PF3D7_1468700, RNA helicase, Plasmodium falciparum

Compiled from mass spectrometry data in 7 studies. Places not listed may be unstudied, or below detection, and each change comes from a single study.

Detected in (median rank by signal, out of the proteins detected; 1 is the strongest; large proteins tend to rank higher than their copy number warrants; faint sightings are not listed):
* cultured cells  no. 26 of 3500 (3 studies, 22 to 32)
* asexual blood stage (Plasmodium falciparum with Homo sapiens)  no. 64 of 5900 (1 study)
* stage V gametocytes  no. 52 of 2300 (1 study)
* gametocytes  no. 100 of 4300 (1 study)
* cultured cells (Plasmodium falciparum with Homo sapiens)  no. 120 of 2500 (1 study)

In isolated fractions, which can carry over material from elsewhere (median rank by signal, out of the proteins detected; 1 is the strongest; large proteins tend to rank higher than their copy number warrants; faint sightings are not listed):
* gametocytes, 45-60% sucrose fraction  no. 250 of 1700 (1 study)
* gametocytes, 35-45% sucrose fraction  no. 250 of 1700 (1 study)
* gametocytes, 25-35% sucrose fraction  no. 250 of 1600 (1 study)